# pit, Probable low-affinity inorganic phosphate transporter in Bacillus subtilis [O34436]

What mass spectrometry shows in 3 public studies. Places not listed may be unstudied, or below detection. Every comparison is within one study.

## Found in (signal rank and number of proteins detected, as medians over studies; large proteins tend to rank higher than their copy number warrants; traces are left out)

cultured cells: #930 of 1700 (2 studies, 670 to 1200)

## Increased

ymcA deletion vs wild type, before heat shock, in Bacillus subtilis cultures grown in LB medium at 37 °C: quantified only in ymcA 0 min (n=3)
ymcA deletion vs wild type, late exponential phase, in Bacillus subtilis 168 cells grown in LB: 2× (n=4)

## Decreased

3% ethanol (60 min) vs untreated, in stressosome deletion strain, in Bacillus subtilis PY79 cells with clean deletion of rsbRA-rsbS and all other stressosome components: quantified only in Deletion untreated (n=3)
3% ethanol (60 min) vs untreated, in rsbRA/rsbS stop-codon strain, in Bacillus subtilis PY79 cells with stop codons in rsbRA and rsbS and deletion of other stressosome components: quantified only in Stop untreated (n=3)